# RE01590p (Dmel\CG13126), Drosophila melanogaster [Q9VL60]

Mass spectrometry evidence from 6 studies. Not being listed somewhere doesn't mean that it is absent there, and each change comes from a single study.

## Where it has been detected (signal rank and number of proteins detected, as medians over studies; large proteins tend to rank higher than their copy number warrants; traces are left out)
  flight muscle; #650 of 2200 (1 study)
  larva; #1700 of 5100 (2 studies, 1500 to 2000)
  prepupa; #2300 of 6900 (1 study)
  S2R+ cells; #2500 of 4200 (1 study)
  testis; #3400 of 5700 (1 study)

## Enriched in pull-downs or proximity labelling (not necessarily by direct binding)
  oligo-dT polyA+ RNA pull-downs from Drosophila S2 cells | UV crosslinked vs non-crosslinked | 5.3-fold (n=3)